## SIRT5 sirtuin 5 in Equus caballus

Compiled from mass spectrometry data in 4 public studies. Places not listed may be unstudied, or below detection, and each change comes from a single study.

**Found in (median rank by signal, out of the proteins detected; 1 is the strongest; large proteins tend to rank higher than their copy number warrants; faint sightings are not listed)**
right ventricle — #130 of 4600 (1 study)
left atrium — #140 of 3100 (3 studies, 110 to 220)
left ventricle — #200 of 3600 (2 studies, 140 to 260)
right atrium — #210 of 3900 (2 studies, 190 to 240)
superficial digital flexor tendon — #2100 of 4600 (1 study)
deep digital flexor tendon — #2100 of 3900 (1 study)
common digital extensor tendon — #2200 of 3800 (1 study)